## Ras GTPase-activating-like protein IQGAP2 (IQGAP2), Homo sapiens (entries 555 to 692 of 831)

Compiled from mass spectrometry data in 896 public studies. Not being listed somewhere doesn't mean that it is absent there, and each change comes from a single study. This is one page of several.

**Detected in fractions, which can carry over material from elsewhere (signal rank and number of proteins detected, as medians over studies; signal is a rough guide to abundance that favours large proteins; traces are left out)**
- BLaER1 cells, chromatin | #1200 of 4800 (1 study)
- A549 cells, early endosomes (Homo sapiens with Influenza A virus) | #1500 of 7400 (1 study)
- metastatic melanoma tissue, extracellular vesicles | #1400 of 6000 (1 study)
- LAPC-4 cells, extracellular vesicles | #1500 of 5600 (1 study)
- K562 cells, NP-40-soluble fraction | #1600 of 5400 (1 study)
- cerebral cortex, microvessels | #1700 of 6100 (1 study)

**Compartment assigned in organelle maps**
- cytosol, including cytoskeleton | HCC827 cells, NCI-H322 cells, U251 cells
- plasma membrane | MRC-5 cells, HEK293 cells

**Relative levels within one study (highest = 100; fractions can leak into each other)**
- liver cancer cell lines 100, stomach cancer cell lines 77, haematopoietic and lymphoid cancer cell lines 74, biliary tract cancer cell lines 65, down to pleura cancer cell lines 7
- CAL-51 cells 100, HCC1143 cells 21, MDA-MB-157 cells 15, SUM149PT cells 12, down to T47D cells 10
- MDA-MB-453 cells 100, SUM185PE cells 89, HCC2157 cells 26, HCC1599 cells 22, down to HCC1937 cells 16
- hepatocytes 100, Kupffer cells 33, hepatic stellate cells 1, liver sinusoidal endothelial cells 1
- induced pluripotent stem cells 100, embryoid bodies 86, foreskin fibroblasts 35
- induced pluripotent stem cells 100, HT-29 cells 74, RKO cells 16
- embryonic stem cells 100, embryoid bodies 78, foreskin fibroblasts 53
- embryoid bodies 100, embryonic stem cells 48, foreskin fibroblasts 35
- KG-1 cells 100, KG-1a cells 80, ME-1 cells 73, NB4 cells 51, down to ML-2 cells 1
- RPMI-7951 cells 100, G-361 cells 54, SH-4 cells 26, SK-MEL-1 cells 17, down to SK-MEL-3 cells 6
- MOLT-13 cells 100, TALL-104 cells 97, CCRF-HSB-2 cells 89, MOLT-17 cells 66, down to HPB-ALL cells 13
- SU.86.86 cells 100, KYSE-270 cells 89, TT cells 67, COR-L24 cells 38
- Caco-2 cells membranes 100
- NUGC cells 100, MKN cells 70, HFE cells 6
- Jurkat cells 100, CAL-33 cells 53, HEK293T cells 52, SK-N-AS cells 27
- stromal vascular fraction 100, adipocytes 66, white adipose tissue 44
- HEK293T cells 100, HCT116 cells 10, U2OS cells 8, RPE1 cells 3
- HepG2 cells 100, HuH-6 cells 91, Huh7 cells 73, HuH-1 cells 69, down to PH5CH hepatocytes 1
- Jurkat cells 100, K562 cells 81, MCF7 cells 53, BLM cells 44, down to NCI-H2030 cells 33
- H929 cells extracellular vesicles 100, MM.1S cells extracellular vesicles 34, U266 cells extracellular vesicles 8
- MIA PaCa-2 cells 100, Panc 10.05 cells 11
- HepG2 cells 100, Jurkat cells 57, K562 cells 51, LNCaP cells 46, down to MCF7 cells 1
- HepG2 cells 100, Huh-6 cells 91, Huh7 cells 73, HuH-1 cells 69, down to PH5CH-LTm cells 1
- CaOV3 cells 100, OVSAHO cells 91, ES-2 cells 46, KURAMOCHI cells 43, down to NIH:OVCAR-3 cells 24
- bone marrow reticulocytes 100, reticulocytes 46
- fractions of neural stem cells: cytosol 100, whole 83, nucleus 27
- K562 cells 100, MOLM-16 cells 61, NOMO-1 cells 40
- fractions of HEK293T cells: whole 100, microsomes 63, REEP5-positive ER membrane vesicles 55

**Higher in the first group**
- MDM2 knockout vs non-targeting control, both infected with SARS-CoV-2 — human A549 lung adenocarcinoma cells expressing ACE2 and H2B-mRFP, infected with SARS-CoV-2 — 2.3× (n=4)
- dexamethasone (1 µM, 48 h) vs untreated — human A549 lung adenocarcinoma cells — 2.6× (n=4)
- EBV infection (7 days) vs uninfected — primary B cells isolated from human peripheral blood and cultured — 1.7× (n=3)
- EBV infection (14 days) vs uninfected — primary B cells isolated from human peripheral blood and cultured — 2.4× (n=3)
- EBV infection (28 days) vs uninfected — primary B cells isolated from human peripheral blood and cultured — 2.5× (n=3)
- 24 h after induction vs uninduced, both DMSO vehicle — chromatin fraction of human BLaER1 cells — 1.7× (n=3)
- activated platelet-rich plasma vs platelet-poor plasma — blood plasma fractions of elderly patients after depletion of abundant proteins — 2.7× (n=32)
- bone marrow (immature) reticulocytes vs circulating reticulocytes — human bone marrow reticulocytes vs human circulating reticulocytes isolated from peripheral blood — 2× (n=4)
- BT-549 triple-negative breast cancer cells vs non-tumorigenic MCF-10A cells — human BT-549 breast cancer cells vs human MCF-10A breast epithelial cells — 4.1× (n=9)
- hESC-macrophage engraftment vs no macrophages, day 3 — engineered cardiac microtissues from human embryonic stem cell-derived cardiomyocytes and fibroblasts — 3× (n=7)
- TWS119 (7 µmol/L) vs DMSO — chronically stimulated human primary CD8+ T cells expanded in culture — 2.1× (n=3)
- differentiated cells vs stem cells — differentiated epithelial cells of human colon organoids grown in vitro vs stem cells of human colon organoids grown in vitro — 5.2× (n=3)
- goblet cells vs stem cells — goblet cells of human colon organoids grown in vitro vs stem cells of human colon organoids grown in vitro — 2.1× (n=3)
- IKKα knockout vs wild type — human colorectal cancer patient-derived organoid cells — 3.6× (n=3)
- embryoid body differentiation vs undifferentiated stem cells — embryoid bodies differentiated from human HS980 embryonic stem cells vs human HS980 embryonic stem cells — 2× (n=3)
- doxycycline-induced EWSR1-FLI1 knockdown vs untreated — human EW-1 Ewing sarcoma cells with doxycycline-inducible EWSR1-FLI1 shRNA — 2× (n=3)
- 5 µM FRB44 vs untreated — patient-derived GNS166 glioma stem cells cultured as adherent neural stem cell cultures — 1.9× (n=4)
- 5 µM FRB56 vs untreated — patient-derived GNS166 glioma stem cells cultured as adherent neural stem cell cultures — 1.6× (n=4)
- YRDC knockdown vs control knockdown, both in high threonine medium — human GSC456 glioblastoma stem cells — 1.4× (n=4)
- gefitinib-resistant HCC827/GR vs parental HCC827 — human HCC827 lung adenocarcinoma cells — 1.9× (n=3)
- TSPAN2 overexpression vs CD63 overexpression — extracellular vesicles from human HEK-293T cells — 1.7× (n=3)
- DMAC1 knockout vs wild type — human HEK293T cells — 1.6× (n=3)
- day 12 of hepatogenic differentiation vs day 0 undifferentiated — human induced pluripotent stem cells undergoing hepatogenic differentiation — 2.1× (n=4)
- day 12 of HC3X differentiation vs day 0 undifferentiated — human induced pluripotent stem cells undergoing hepatogenic differentiation — 3.9× (n=4)
- day 20 of HC3X differentiation vs day 0 undifferentiated — human induced pluripotent stem cells undergoing hepatogenic differentiation — 3.1× (n=4)
- sodium butyrate (0.5 mM, 5 days) vs undifferentiated — human HL-60 clone 15 cells — 1.6× (n=4)
- sodium butyrate plus IL-5 (5 days) vs undifferentiated — human HL-60 clone 15 cells — 2× (n=4)
- induced hepatocytes vs iPSCs, both control — induced hepatocytes differentiated from human iPSCs in culture vs human induced pluripotent stem cells — 2.4× (n=5)
- iPSC 201B7 vs parental dermal fibroblasts — human induced pluripotent stem cells 201B7 vs human dermal fibroblasts HDF1388 in culture — 4.7× (n=3)
- aneurysm tissue without thrombus vs control aorta — infrarenal abdominal aorta tissue from human adults — 6.1× (n=5)
- day 17 of differentiation vs day 0 — human induced pluripotent stem cells differentiated into keratinocytes in culture — 5.2× (n=5)
- day 13 of differentiation vs day 0 iPSCs — human Ff-I01 iPSCs differentiated into hepatocyte-like cells in 2D culture — 3× (n=3)
- day 17 of differentiation vs day 0 iPSCs — human Ff-I01 iPSCs differentiated into hepatocyte-like cells in 2D culture — 6.8× (n=2)
- day 21 of differentiation vs day 0 iPSCs — human Ff-I01 iPSCs differentiated into hepatocyte-like cells in 2D culture — 6× (n=3)
- basal-out suspension culture vs Matrigel culture, both in differentiation medium for 6 days — human jejunal enteroids derived from adult stem cells — 2.2× (n=4)
- apical-out suspension culture vs Matrigel culture, both in differentiation medium for 6 days — human jejunal enteroids derived from adult stem cells — 3.7× (n=4)
- erdafitinib-resistant vs parental — human JMSU1 bladder cancer cells — quantified only in resistant (n=3)
- MYLIP knockdown vs non-targeting control — lysosomes isolated by Lyso-IP from human K562 CRISPRi cells (total lysosomal extract) — 1.3× (n=3)
- hepatocellular carcinoma vs intrahepatic cholangiocarcinoma on normal liver — fresh-frozen tumour tissue from patients with liver or bile duct cancers — 5.1× (n=6)
- 10 nM R1881 vs ethanol vehicle — human LNCaP cells grown in charcoal-stripped serum medium — 3.6× (n=3)
- fibrotic honeycomb airways vs non-fibrotic control airways — airway cells laser-microdissected from human lung tissue sections — 1.8× (n=6)
- TGF-β1 (10 days) vs untreated — human MCF10A cells — 3.8× (n=2)
- long-term estrogen-deprived (LTED) vs parental, both serum-starved and unstimulated — human MCF7 breast cancer cells — 2× (n=3)
- CAF-induced MDSC vs immature dendritic cells — monocyte-derived myeloid cells from healthy human blood donors — 2× (n=3)
- day 120 vs day 40 in hSYN1::dTomato+ neurons — hSYN1::dTomato-positive cells FACS-sorted from telencephalic organoids grown from human H9 dual reporter stem cells — 1.5× (n=3)
- EZH2 inhibitor vs DMSO — human OCI-Ly18 diffuse large B cell lymphoma cells — 1.6× (n=4)
- DOT1L inhibitor plus EZH2 inhibitor vs DMSO — human OCI-Ly18 diffuse large B cell lymphoma cells — 1.7× (n=4)
- day 59 duct-like organoids vs day 13 pancreatic progenitors — pancreatic cells differentiated in vitro from human embryonic stem cell line HUES8 — 1.8× (n=3)
- CHI3L1 overexpression vs empty vector — patient-derived glioblastoma cell lines grown as neurospheres — 2.1× (n=5)
- day 3 vs day 0 of neuronal induction, 2D culture — human ReNcell neural stem cells differentiated into neurons — 1.8× (n=2)
- day 8 vs day 0 of neuronal induction, 2D culture — human ReNcell neural stem cells differentiated into neurons — 3.4× (n=2)
- day 18 vs day 0 of neuronal induction, 2D culture — human ReNcell neural stem cells differentiated into neurons — 2.9× (n=2)
- day 3 vs day 0 of neuronal induction, 3D culture — human ReNcell neural stem cells differentiated into neurons — 1.7× (n=2); this study has 2 more such comparisons
- FT671 vs DMSO, undifferentiated — human SH-SY5Y neuroblastoma cells — 5.3× (n=3)
- day 60 vs day 40 — intact dorsal forebrain-enriched telencephalic organoids grown from human H9 embryonic stem cells — 1.3× (n=3)
- TNF plus cycloheximide (4 h) vs before treatment — culture supernatant of human THP-1 cells — 5.8× (n=4)
- TNF plus cycloheximide (24 h) vs before treatment — culture supernatant of human THP-1 cells — 1.5× (n=4)
- 40 nM bis-HTE-dd-cGAMP for 18 h vs untreated — human THP-1 monocytic cells — 1.8× (n=4)
- PMA-differentiated M0 macrophages vs undifferentiated THP-1 monocytes — PMA-differentiated human THP-1 macrophages vs human THP-1 cells — 2.4× (n=3)
- temozolomide for 6 days vs untreated — human U251 glioblastoma cells under continuous temozolomide treatment — 1.6× (n=5)
- etoposide-resistant WERI-ETOR vs parental WERI-RB1 — human WERI-RB1 retinoblastoma cells — 2.7× (n=5)

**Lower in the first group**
- riboflavin-deficient vs 1 µM riboflavin medium, 144 h — human A375 melanoma cells — 1.7× (n=5)
- CR-1-31-B (10 nM, 36 h) vs DMSO — human A375 melanoma cells — quantified only in A375 DMSO (n=4)
- adrenocortical tumour vs normal adrenal tissue — adrenal gland tissue from children — 1.8× (n=32)
- Crohn's disease affected area vs control — ascending colon biopsies from pediatric patients — 2.4× (n=32)
- ulcerative colitis affected area vs control — ascending colon biopsies from pediatric patients — 2.7× (n=30)
- ulcerative colitis affected area vs non-affected area — ascending colon biopsies from pediatric patients — 3.9× (n=9)
- EBV infection (2 days) vs uninfected — primary B cells isolated from human peripheral blood and cultured — 1.3× (n=3)
- ML-792 (SUMOi) vs DMSO, 24 h after induction — chromatin fraction of human BLaER1 cells — 2.3× (n=3)
- alpha variant SARS-CoV-2 (3 days) vs not infected — human Calu-3 lung adenocarcinoma cells — 1.3× (n=3)
- ancestral SARS-CoV-2 (7 days) vs UV-inactivated ancestral virus — human Calu-3 lung adenocarcinoma cells — 1.5× (n=3)
- ancestral SARS-CoV-2 (7 days) vs not infected — human Calu-3 lung adenocarcinoma cells — 1.5× (n=3)
- alpha variant SARS-CoV-2 (7 days) vs not infected — human Calu-3 lung adenocarcinoma cells — 1.8× (n=3)
- colon tumour vs non-tumour mucosa — extracellular vesicles isolated from the interstitium of human colon tissue — 3.1× (n=10)
- primary colorectal cancer tumour vs normal colon tissue — formalin-fixed paraffin-embedded tissue from colorectal cancer patients — 1.7× (n=16)
- primary colorectal carcinoma vs normal adjacent mucosa — colon tissue of patients with metastatic colorectal cancer — 4.1× (n=4)
- colorectal cancer tumor vs adjacent normal tissue — colon tissue from colorectal cancer patients — 2× (n=45)
- cortical organoids (BrainPhys medium) vs undifferentiated iPSCs — 10-week cortical organoids differentiated from human induced pluripotent stem cells vs human induced pluripotent stem cells (UCLiOO017-A-1 line) — 20× (n=3)
- conversion into adipocyte-like cells vs non-converted fibroblasts — normal human dermal fibroblasts cultured in vitro — 2.5× (n=6)
- STIL vs FOXJ1-negative epithelium — laser-microdissected epithelial cells from human fallopian tube lesions and high-grade serous carcinoma — 1.8× (n=8)
- invasive carcinoma vs FOXJ1-negative epithelium — laser-microdissected epithelial cells from human fallopian tube lesions and high-grade serous carcinoma — 1.7× (n=6)
- HNF4A DNA-binding domain deletion vs wild type, at day 9 — hepatic progenitor cells (day 9 of differentiation) derived from human embryonic stem cells — 1.6× (n=4)
- HNF4A DNA-binding domain deletion vs wild type, at day 16 — immature hepatocytes (day 16 of differentiation) derived from human embryonic stem cells — 1.5× (n=4)
- 50 µM mitragynine (24 h) vs DMSO vehicle — human HT-29 colorectal adenocarcinoma cells — 2.2× (n=5)
- day 7 vs day 0 of differentiation — human imBMEP-A immortalized bone marrow erythroid progenitor cells — 5.9× (n=8)
- Ngn2-induced neurons (18 days) vs hiPSCs — human hiPSC-derived Ngn2-induced neurons vs human hiPSCs — 1.8× (n=2)
- day 1 vs day 0 of neuronal differentiation — H9 human embryonic stem cells differentiating into induced neurons by NGN2 induction — 1.6× (n=2)
- day 2 vs day 0 of neuronal differentiation — H9 human embryonic stem cells differentiating into induced neurons by NGN2 induction — 2.3× (n=2)
- day 4 vs day 0 of neuronal differentiation — H9 human embryonic stem cells differentiating into induced neurons by NGN2 induction — 2.6× (n=2)
- day 6 vs day 0 of neuronal differentiation — H9 human embryonic stem cells differentiating into induced neurons by NGN2 induction — 3.1× (n=2); this study has 3 more such comparisons
- day 40 neurons vs undifferentiated iPSCs — human iPSC-derived NGN2-induced glial-free excitatory neurons (igNeurons) differentiated from iPSCs — quantified only in iPSC day 0 (n=3)
- day 7 of neuronal induction vs undifferentiated iPSCs — human iPSC-derived cells carrying doxycycline-inducible NGN2, cultured feeder-free — 3.5× (n=3)
- day 14 of neuronal induction vs undifferentiated iPSCs — human iPSC-derived cells carrying doxycycline-inducible NGN2, cultured feeder-free — 2.7× (n=3)
- day 60 vs day 5 of maturation, wild type — human iPSC-derived cardiomyocytes — 25× (n=3)
- passage 0 vs day 17 of differentiation — human induced pluripotent stem cells differentiated into keratinocytes in culture — 13× (n=5)
- day 3 of neuronal differentiation vs undifferentiated iPSCs — human KOLF2.1J iPSCs differentiated into neurons in culture — 3.4× (n=5)
- day 7 of neuronal differentiation vs undifferentiated iPSCs — human KOLF2.1J iPSCs differentiated into neurons in culture — 7.4× (n=5)
- day 10 of neuronal differentiation vs undifferentiated iPSCs — human KOLF2.1J iPSCs differentiated into neurons in culture — 7.7× (n=5)
- day 14 of neuronal differentiation vs undifferentiated iPSCs — human KOLF2.1J iPSCs differentiated into neurons in culture — 8.3× (n=5); this study has 2 more such comparisons
- day 1 vs day 0 of doxycycline-induced NGN3 differentiation — human NGN3-inducible iPSC-derived neurons (NGN3m line) differentiated in culture — 2× (n=3)
- day 3 vs day 0 of doxycycline-induced NGN3 differentiation — human NGN3-inducible iPSC-derived neurons (NGN3m line) differentiated in culture — 6× (n=3)
- day 5 vs day 0 of doxycycline-induced NGN3 differentiation — human NGN3-inducible iPSC-derived neurons (NGN3m line) differentiated in culture — 8× (n=3)